## N-Acetylcystathionine

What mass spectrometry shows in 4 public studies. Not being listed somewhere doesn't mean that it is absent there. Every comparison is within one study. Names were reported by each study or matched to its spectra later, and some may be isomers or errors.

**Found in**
- larva (Danio rerio)  1 study
- skeletal muscle (Mus musculus)  1 study
- soft tissue sarcoma (Mus musculus)  1 study
- liver (Mus musculus)  1 study
- bone marrow-derived macrophages (Mus musculus)  1 study

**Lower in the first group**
- LPS priming and ATP stimulation vs untreated — bone marrow-derived macrophages from mice, cultured with L929-conditioned medium — 1.7x (n=4)